== Oryza sativa LOC_Os03g29350 (von Willebrand factor type A domain containing protein, expressed) ==

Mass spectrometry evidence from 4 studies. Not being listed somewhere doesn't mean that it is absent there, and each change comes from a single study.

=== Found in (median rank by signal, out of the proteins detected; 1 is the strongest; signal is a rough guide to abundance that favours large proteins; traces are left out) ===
* leaf (Oryza sativa with Magnaporthe oryzae) | #650 of 2300 (1 study)
* leaf | #1600 of 5200 (4 studies, 620 to 3000)
* seed | #3400 of 6000 (1 study)

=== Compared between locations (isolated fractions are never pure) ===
* seed vs leaf — Oryza sativa — 2x lower (n=3)